## BT_0828 (dTDP-4-dehydrorhamnose 3,5-epimerase) in Bacteroides thetaiotaomicron

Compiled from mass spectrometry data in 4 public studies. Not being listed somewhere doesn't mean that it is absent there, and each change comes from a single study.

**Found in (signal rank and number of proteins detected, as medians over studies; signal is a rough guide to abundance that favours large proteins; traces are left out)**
• cultured cells (Bacteroides thetaiotaomicron with Agathobacter rectalis) [no. 650 of 2000 (1 study)]
• cultured cells [no. 740 of 1900 (4 studies, 620 to 1300)]

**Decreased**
• rokA deletion in ppGpp0 background vs ppGpp0 alone, in whole cells of Bacteroides thetaiotaomicron VPI-5482: 1.6× (n=6)